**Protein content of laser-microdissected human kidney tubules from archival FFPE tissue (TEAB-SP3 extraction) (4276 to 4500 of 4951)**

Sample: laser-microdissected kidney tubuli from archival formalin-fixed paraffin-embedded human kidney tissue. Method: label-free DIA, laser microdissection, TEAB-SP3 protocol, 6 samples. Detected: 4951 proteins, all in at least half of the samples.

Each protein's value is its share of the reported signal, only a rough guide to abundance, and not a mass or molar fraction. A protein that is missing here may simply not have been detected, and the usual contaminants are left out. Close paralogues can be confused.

4276. SLC2A5 [6.3 ppm]
4277. GAN [6.3 ppm]
4278. OXSM [6.3 ppm]
4279. GNAI1 [6.3 ppm]
4280. EFNB1 [6.3 ppm]
4281. ABHD6 [6.3 ppm]
4282. RAP1GAP [6.2 ppm]
4283. TRAPPC1 [6.2 ppm]
4284. PDGFRB [6.2 ppm]
4285. OMA1 [6.2 ppm]
4286. ATM [6.2 ppm]
4287. THOC3 [6.2 ppm]
4288. CBR3 [6.2 ppm]
4289. PLPP3 [6.2 ppm]
4290. METTL16 [6.1 ppm]
4291. RFC5 [6.1 ppm]
4292. IFI16 [6.1 ppm]
4293. TEX2 [6.1 ppm]
4294. SEL1L [6.1 ppm]
4295. PSMG1 [6.1 ppm]
4296. MRPL49 [6.1 ppm]
4297. ARHGEF40 [6.1 ppm]
4298. SZT2 [6.1 ppm]
4299. PRORP [6.1 ppm]
4300. IGFBP6 [6 ppm]
4301. ARL1 [6 ppm]
4302. CNPY4 [6 ppm]
4303. PCOLCE [6 ppm]
4304. CRB2 [6 ppm]
4305. NAA30 [6 ppm]
4306. MX2 [6 ppm]
4307. COL2A1 [6 ppm]
4308. UCK1 [6 ppm]
4309. TRUB2 [6 ppm]
4310. ARL6IP4 [5.9 ppm]
4311. NBEAL1 [5.9 ppm]
4312. PTPRO [5.9 ppm]
4313. HDAC7 [5.9 ppm]
4314. ACSL3 [5.9 ppm]
4315. MRPS30 [5.8 ppm]
4316. MAGI2 [5.8 ppm]
4317. BTN2A1 [5.8 ppm]
4318. CMC4 [5.8 ppm]
4319. SDCBP2 [5.8 ppm]
4320. PTCD1 [5.8 ppm]
4321. RCSD1 [5.8 ppm]
4322. METTL13 [5.8 ppm]
4323. FTO [5.8 ppm]
4324. CELSR2 [5.8 ppm]
4325. MYH16 [5.8 ppm]
4326. SMG8 [5.8 ppm]
4327. MRPL20 [5.8 ppm]
4328. THBD [5.7 ppm]
4329. BCL2L13 [5.7 ppm]
4330. GMFG [5.7 ppm]
4331. WDR82 [5.7 ppm]
4332. EIF3J [5.7 ppm]
4333. ZFYVE26 [5.7 ppm]
4334. SESN2 [5.7 ppm]
4335. GNE [5.7 ppm]
4336. ZMYM4 [5.7 ppm]
4337. C19orf12 [5.7 ppm]
4338. SGCE [5.7 ppm]
4339. SPIN1 [5.7 ppm]
4340. HOXA5 [5.7 ppm]
4341. TIMM23 [5.7 ppm]
4342. KPNA2 [5.7 ppm]
4343. GDAP2 [5.7 ppm]
4344. NPL [5.7 ppm]
4345. MTPN [5.7 ppm]
4346. WASHC3 [5.6 ppm]
4347. SLFN5 [5.6 ppm]
4348. RBM28 [5.6 ppm]
4349. BRCC3 [5.6 ppm]
4350. DAAM1 [5.6 ppm]
4351. LYSMD2 [5.6 ppm]
4352. CRIM1 [5.6 ppm]
4353. TUT7 [5.6 ppm]
4354. CPA4 [5.6 ppm]
4355. WASHC2C [5.5 ppm]
4356. ATP9A [5.5 ppm]
4357. HSPA13 [5.5 ppm]
4358. CLDN2 [5.5 ppm]
4359. VAV2 [5.5 ppm]
4360. ATL3 [5.5 ppm]
4361. SPAG7 [5.5 ppm]
4362. MOB4 [5.5 ppm]
4363. RCCD1 [5.5 ppm]
4364. GLTPD2 [5.5 ppm]
4365. OTUD4 [5.5 ppm]
4366. GUF1 [5.5 ppm]
4367. MYO1E [5.5 ppm]
4368. LSM2 [5.5 ppm]
4369. TRAPPC8 [5.5 ppm]
4370. WDR37 [5.5 ppm]
4371. SLC7A8 [5.5 ppm]
4372. MICOS13 [5.4 ppm]
4373. MYL4 [5.4 ppm]
4374. MAN2B2 [5.4 ppm]
4375. SYNGR1 [5.4 ppm]
4376. DPF2 [5.4 ppm]
4377. CDK7 [5.4 ppm]
4378. SEMA5A [5.4 ppm]
4379. NAP1L1 [5.4 ppm]
4380. PLSCR4 [5.4 ppm]
4381. KEAP1 [5.4 ppm]
4382. YBX1 [5.4 ppm]
4383. BABAM1 [5.4 ppm]
4384. DNAJC9 [5.4 ppm]
4385. RASSF8 [5.4 ppm]
4386. DYNLL2 [5.4 ppm]
4387. NPR3 [5.4 ppm]
4388. KIF1A [5.4 ppm]
4389. MTPAP [5.4 ppm]
4390. TMA16 [5.3 ppm]
4391. NOSTRIN [5.3 ppm]
4392. LDAH [5.3 ppm]
4393. RABGAP1L [5.3 ppm]
4394. FOXK2 [5.3 ppm]
4395. ZMIZ2 [5.3 ppm]
4396. POLG [5.3 ppm]
4397. ZCCHC8 [5.3 ppm]
4398. ZNF687 [5.3 ppm]
4399. ATP2C1 [5.3 ppm]
4400. SF3B5 [5.3 ppm]
4401. CUL4A [5.2 ppm]
4402. ITCH [5.2 ppm]
4403. PRX [5.2 ppm]
4404. COX7A1 [5.1 ppm]
4405. GLRX5 [5.1 ppm]
4406. STK11IP [5.1 ppm]
4407. ENO3 [5.1 ppm]
4408. taurus) 121 kDa protein (ENSEMBL:ENSBTAP00000031900) [5.1 ppm]
4409. CCDC174 [5.1 ppm]
4410. OAS3 [5.1 ppm]
4411. PTBP2 [5.1 ppm]
4412. MYH7 [5.1 ppm]
4413. OSBPL2 [5.1 ppm]
4414. MPG [5.1 ppm]
4415. TMTC3 [5 ppm]
4416. PPP1R9A [5 ppm]
4417. CHUK [5 ppm]
4418. DCAF1 [5 ppm]
4419. NBEA [5 ppm]
4420. COPS6 [5 ppm]
4421. RRM2B [5 ppm]
4422. INTS7 [5 ppm]
4423. SMAP1 [5 ppm]
4424. NF1 [5 ppm]
4425. LMAN2L [5 ppm]
4426. CLSTN1 [4.9 ppm]
4427. TANC1 [4.9 ppm]
4428. ZGPAT [4.9 ppm]
4429. FKBP11 [4.9 ppm]
4430. GTF3C5 [4.9 ppm]
4431. NOTCH1 [4.9 ppm]
4432. FARS2 [4.9 ppm]
4433. TBC1D22B [4.9 ppm]
4434. STK10 [4.9 ppm]
4435. SFRP1 [4.9 ppm]
4436. WDFY3 [4.9 ppm]
4437. TIMM29 [4.9 ppm]
4438. EFL1 [4.9 ppm]
4439. TBC1D10B [4.9 ppm]
4440. FREM1 [4.9 ppm]
4441. NAT1 [4.9 ppm]
4442. TAF6 [4.8 ppm]
4443. POFUT2 [4.8 ppm]
4444. LPCAT2 [4.8 ppm]
4445. BLTP2 [4.8 ppm]
4446. NRM [4.8 ppm]
4447. ARHGAP5 [4.8 ppm]
4448. TXLNA [4.8 ppm]
4449. UXS1 [4.8 ppm]
4450. ANKZF1 [4.7 ppm]
4451. RTN3 [4.7 ppm]
4452. FMNL1 [4.7 ppm]
4453. ADAMTSL1 [4.7 ppm]
4454. UTP18 [4.7 ppm]
4455. SHROOM2 [4.7 ppm]
4456. LETMD1 [4.7 ppm]
4457. RBM26 [4.7 ppm]
4458. PFDN4 [4.6 ppm]
4459. GBA2 [4.6 ppm]
4460. IRF2BP1 [4.6 ppm]
4461. ARFGAP1 [4.6 ppm]
4462. TBC1D8B [4.6 ppm]
4463. CISD1 [4.6 ppm]
4464. SPP1 [4.6 ppm]
4465. AZU1 [4.6 ppm]
4466. TBL3 [4.6 ppm]
4467. MON2 [4.6 ppm]
4468. CYS1 [4.6 ppm]
4469. PPIL4 [4.6 ppm]
4470. KLC3 [4.6 ppm]
4471. AGK [4.5 ppm]
4472. RNF40 [4.5 ppm]
4473. BSPRY [4.5 ppm]
4474. HLA-E [4.5 ppm]
4475. DCX [4.5 ppm]
4476. MICALL2 [4.5 ppm]
4477. CIC [4.5 ppm]
4478. ADI1 [4.5 ppm]
4479. COMMD10 [4.5 ppm]
4480. CNOT9 [4.5 ppm]
4481. PSME3 [4.5 ppm]
4482. IFI35 [4.5 ppm]
4483. TBC1D24 [4.4 ppm]
4484. ATP5MJ [4.4 ppm]
4485. RNASE7 [4.4 ppm]
4486. YIF1A [4.4 ppm]
4487. CLTRN [4.4 ppm]
4488. COQ8B [4.4 ppm]
4489. UBR3 [4.4 ppm]
4490. PIBF1 [4.4 ppm]
4491. EXOSC7 [4.4 ppm]
4492. B4GALT1 [4.4 ppm]
4493. WDR48 [4.4 ppm]
4494. HDDC2 [4.3 ppm]
4495. SYNRG [4.3 ppm]
4496. NOP9 [4.3 ppm]
4497. NCALD [4.3 ppm]
4498. GLT8D1 [4.3 ppm]
4499. TAGLN3 [4.3 ppm]
4500. NLRP10 [4.3 ppm]